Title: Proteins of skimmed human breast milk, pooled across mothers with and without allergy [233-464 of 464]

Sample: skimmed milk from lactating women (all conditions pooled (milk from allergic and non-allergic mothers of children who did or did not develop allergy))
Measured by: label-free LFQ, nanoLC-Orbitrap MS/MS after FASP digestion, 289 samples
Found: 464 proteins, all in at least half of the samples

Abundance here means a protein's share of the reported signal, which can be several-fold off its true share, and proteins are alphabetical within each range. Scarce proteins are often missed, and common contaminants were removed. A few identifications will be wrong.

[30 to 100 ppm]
A0A5C2G943 IGL c560_light_IGKV1-5_IGKJ3
A0A5C2GFH2 IG c1172_heavy_IGHV3-74_IGHD3-16_IGHJ3
A0A5C2GVR7 IG c1407_light_IGLV6-57_IGLJ2
A2M Alpha-2-macroglobulin
ACLY ATP-citrate synthase
ACO1 Cytoplasmic aconitate hydratase
ACTN4 Alpha-actinin-4
AGT Angiotensinogen
ALDH1L1 Cytosolic 10-formyltetrahydrofolate dehydrogenase
B4DRF2 Complement factor I
B4DVJ0 Glucose-6-phosphate isomerase
BLVRB Flavin reductase (NADPH)
CALU Calumenin
CANT1 Soluble calcium-activated nucleotidase 1
CAPZA1 F-actin-capping protein subunit alpha-1
CCT8 T-complex protein 1 subunit theta
CDC42 Cell division control protein 42 homolog
CFH Complement factor H
CHI3L1 Chitinase-3-like protein 1
CRABP2 Cellular retinoic acid-binding protein 2
CTBS Di-N-acetylchitobiase
CTSS Cathepsin S
CTSZ Cathepsin Z
DCXR L-xylulose reductase
DPM3 Dolichol-phosphate mannosyltransferase subunit 3
DPYSL3 Dihydropyrimidinase-related protein 3
EEF2 Elongation factor 2
F2 Prothrombin
FGB Fibrinogen beta chain
FGFBP1 Fibroblast growth factor-binding protein 1
FN1 Fibronectin
FUCA1 Tissue alpha-L-fucosidase
GANAB Neutral alpha-glucosidase AB
GNB1 Guanine nucleotide-binding protein G(I)/G(S)/G(T) subunit beta-1
GNS N-acetylglucosamine-6-sulfatase
GOLM1 Golgi membrane protein 1
GRN Progranulin
HSP90B1 Endoplasmin
HSPA5 Endoplasmic reticulum chaperone BiP
HSPA6 Heat shock 70 kDa protein 6
IGKV2-24 Immunoglobulin kappa variable 2-24
LDHA L-lactate dehydrogenase A chain
LSR Lipolysis-stimulated lipoprotein receptor
MIF Macrophage migration inhibitory factor
NAMPT Nicotinamide phosphoribosyltransferase
ORM2 Alpha-1-acid glycoprotein 2
PGD 6-phosphogluconate dehydrogenase, decarboxylating
PLOD1 Procollagen-lysine,2-oxoglutarate 5-dioxygenase 1
PRKCSH Glucosidase 2 subunit beta
PSME2 Proteasome activator complex subunit 2
RAB2A Ras-related protein Rab-2A
RAC1/RAC2 Ras-related C3 botulinum toxin substrate 1
RAP1B Ras-related protein Rap-1b
RNASE4 Ribonuclease 4
RPL5 Large ribosomal subunit protein uL18
RPLP2 Large ribosomal subunit protein P2
RPS3A Small ribosomal subunit protein eS1
SELENBP1 Methanethiol oxidase
SELENOP Selenoprotein P
SERPINF1 Pigment epithelium-derived factor
SMPDL3B Acid sphingomyelinase-like phosphodiesterase 3b
STXBP1 Syntaxin-binding protein 1
TBCA Tubulin-specific chaperone A
TLR2 Toll-like receptor 2
WARS1 Tryptophan--tRNA ligase, cytoplasmic
WDR1 WD repeat-containing protein 1
YKT6 Synaptobrevin homolog YKT6

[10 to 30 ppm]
A0A5C2G469 IGL c3909_light_IGKV3-11_IGKJ4
A2J1N6 Rheumatoid factor RF-ET9
ABCG2 Broad substrate specificity ATP-binding cassette transporter ABCG2
ABHD14B Putative protein-lysine deacylase ABHD14B
ACSS2 Acetyl-coenzyme A synthetase, cytoplasmic
ACTC1/ACTA1/ACTG2 Actin, alpha cardiac muscle 1
ACTG1 Actin, cytoplasmic 2
ACTN1 Alpha-actinin-1
ADAM10 Disintegrin and metalloproteinase domain-containing protein 10
ADGRG6 Adhesion G-protein coupled receptor G6
AKR1C3 Aldo-keto reductase family 1 member C3
ALDH1A3 Retinaldehyde dehydrogenase 3
ANG Angiogenin
ANXA2 Annexin A2
APP Amyloid-beta precursor protein
APRT Adenine phosphoribosyltransferase
ARHGAP18 Rho GTPase-activating protein 18
ARSA Arylsulfatase A
C1QTNF1 Complement C1q tumor necrosis factor-related protein 1
C1RL Complement C1r subcomponent-like protein
C7 Complement component C7
CA2 Carbonic anhydrase 2
CALM3/CALM2/CALM1 Calmodulin-3
CAP1 Adenylyl cyclase-associated protein 1
CCT2 T-complex protein 1 subunit beta
CCT6A T-complex protein 1 subunit zeta
CCT7 T-complex protein 1 subunit eta
CHMP1B Charged multivesicular body protein 1b
CHMP4B Charged multivesicular body protein 4b
CIB1 Calcium and integrin-binding protein 1
CNP 2',3'-cyclic-nucleotide 3'-phosphodiesterase
CSTB Cystatin-B
CTSB Cathepsin B
CTSC Dipeptidyl peptidase 1
DSTN Destrin
EEF1D Elongation factor 1-delta
EFNA1 Ephrin-A1
EHD4 EH domain-containing protein 4
EIF4A1 Eukaryotic initiation factor 4A-I
ENTPD3 Ectonucleoside triphosphate diphosphohydrolase 3
FAM3C Protein FAM3C
FBP1 Fructose-1,6-bisphosphatase 1
FGG Fibrinogen gamma chain
FKBP4 Peptidyl-prolyl cis-trans isomerase FKBP4
GALE UDP-glucose 4-epimerase
GALNT2 Polypeptide N-acetylgalactosaminyltransferase 2
GFPT1 Glutamine--fructose-6-phosphate aminotransferase [isomerizing] 1
GGT1/GGT3P/GGT2P Glutathione hydrolase 1 proenzyme
GM2A Ganglioside GM2 activator
GNG12 Guanine nucleotide-binding protein G(I)/G(S)/G(O) subunit gamma-12
GPT Alanine aminotransferase 1
GSS Glutathione synthetase
HEBP1 Heme-binding protein 1
HEXA Beta-hexosaminidase subunit alpha
HEXB Beta-hexosaminidase subunit beta
HINT1 Adenosine 5'-monophosphoramidase HINT1
HSPA1A/HSPA1B Heat shock 70 kDa protein 1A
HYOU1 Hypoxia up-regulated protein 1
IGKV1-17 Immunoglobulin kappa variable 1-17
IL19 Interleukin-19
IQGAP1 Ras GTPase-activating-like protein IQGAP1
IST1 IST1 homolog
KARS1 Lysine--tRNA ligase
LASP1 LIM and SH3 domain protein 1
LTB4DH
LUM Lumican
MYL6 Myosin light polypeptide 6
NANS N-acetylneuraminate-9-phosphate synthase
OS9 Protein OS-9
PA2G4 Proliferation-associated protein 2G4
PCBP1 Poly(rC)-binding protein 1
PCMT1 Protein-L-isoaspartate(D-aspartate) O-methyltransferase
PDXK Pyridoxal kinase
PFKL ATP-dependent 6-phosphofructokinase, liver type
PKM Pyruvate kinase PKM
PLTP Phospholipid transfer protein
PNP Purine nucleoside phosphorylase
PPIC Peptidyl-prolyl cis-trans isomerase C
PRDX5 Peroxiredoxin-5, mitochondrial
PRDX6 Peroxiredoxin-6
PRSS8 Prostasin
PSMA1 Proteasome subunit alpha type-1
PSMA3 Proteasome subunit alpha type-3
PSMA5 Proteasome subunit alpha type-5
PSMA6 Proteasome subunit alpha type-6
PSMB6 Proteasome subunit beta type-6
PSME1 Proteasome activator complex subunit 1
Q9NXI0 cDNA FLJ20242 fis, clone COLF6369
RAB6A Ras-related protein Rab-6A
RAB7A Ras-related protein Rab-7a
RALB Ras-related protein Ral-B
RBP4 Retinol-binding protein 4
RDX Radixin
RNASET2 Ribonuclease T2
RNPEP Aminopeptidase B
RPL10A Large ribosomal subunit protein uL1
RPL13 Large ribosomal subunit protein eL13
RPL15 Large ribosomal subunit protein eL15
RPL3 Large ribosomal subunit protein uL3
RPL4 Large ribosomal subunit protein uL4
RPL6 Large ribosomal subunit protein eL6
RPL7 Large ribosomal subunit protein uL30
RPS18 Small ribosomal subunit protein uS13
RPS3 Small ribosomal subunit protein uS3
RPS4X Small ribosomal subunit protein eS4, X isoform
RPS5 Small ribosomal subunit protein uS7
RPS6 Small ribosomal subunit protein eS6
RPS8 Small ribosomal subunit protein eS8
RPS9 Small ribosomal subunit protein uS4
RPSA Small ribosomal subunit protein uS2
S100A1 Protein S100-A1
SAR1A Small COPII coat GTPase SAR1A
SLC38A10 Solute carrier family 38 member 10
SNAP23 Synaptosomal-associated protein 23
SPINT1 Kunitz-type protease inhibitor 1
STX3 Syntaxin-3
STXBP2 Syntaxin-binding protein 2
SUMF2 Inactive C-alpha-formylglycine-generating enzyme 2
TAGLN2 Transgelin-2
TCP1 T-complex protein 1 subunit alpha
TGOLN2 Trans-Golgi network integral membrane protein 2
THBS1 Thrombospondin-1
TNC
TNFSF13 Tumor necrosis factor ligand superfamily member 13
TPT1 Translationally-controlled tumor protein
UBA1 Ubiquitin-like modifier-activating enzyme 1
VAT1 Synaptic vesicle membrane protein VAT-1 homolog
VWA1 von Willebrand factor A domain-containing protein 1
YWHAQ 14-3-3 protein theta

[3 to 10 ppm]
A0A5C2GF92 IG c849_heavy_IGHV3-21_IGHD3-9_IGHJ5
ADAM9 Disintegrin and metalloproteinase domain-containing protein 9
AFM Afamin
AGRN Agrin
ALDH1A1 Aldehyde dehydrogenase 1A1
ANPEP Aminopeptidase N
ANXA5 Annexin A5
ANXA6 Annexin
ATP6AP1 V-type proton ATPase subunit S1
CAPG Macrophage-capping protein
CAT Catalase
CHMP2A Charged multivesicular body protein 2a
CORO1B Coronin-1B
EEF1G Elongation factor 1-gamma
FBLN1 Fibulin-1
G6PD Glucose-6-phosphate 1-dehydrogenase
GMPPB Mannose-1-phosphate guanylyltransferase catalytic subunit beta
LTA4H Leukotriene A-4 hydrolase
MAN1A1 Mannosyl-oligosaccharide 1,2-alpha-mannosidase IA
MGAT1 Alpha-1,3-mannosyl-glycoprotein 2-beta-N-acetylglucosaminyltransferase
PHGDH D-3-phosphoglycerate dehydrogenase
PRPS2 Ribose-phosphate pyrophosphokinase 2
PSMC2 26S proteasome regulatory subunit 7
RAB5B Ras-related protein Rab-5B
RAB8A Ras-related protein Rab-8A
RACK1 Small ribosomal subunit protein RACK1
RARS1 Arginine--tRNA ligase, cytoplasmic
RCN1 Reticulocalbin-1
RPL28 Large ribosomal subunit protein eL28
RPS11 Small ribosomal subunit protein uS17
RPS16 Small ribosomal subunit protein uS9
STIP1 Stress-induced-phosphoprotein 1
SULF2 Extracellular sulfatase Sulf-2
TALDO1 Transaldolase
TSN Translin
TUBA1A/TUBA3D/TUBA3C Tubulin alpha-1A chain